== Soyasaponin III rhamnosyltransferase (GmSGT3), Glycine max ==

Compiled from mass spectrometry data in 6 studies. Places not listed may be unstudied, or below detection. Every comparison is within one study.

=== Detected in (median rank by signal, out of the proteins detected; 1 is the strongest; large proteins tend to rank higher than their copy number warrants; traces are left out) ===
leaf — #420 of 1900 (3 studies, 380 to 860)
alternative protein food — #1200 of 4300 (1 study)
seed — #1200 of 3500 (1 study)

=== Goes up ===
leaves of soybean plants (Glycine max) | Tetranychus urticae infestation (21 days) vs not infested | 5.3x (n=3)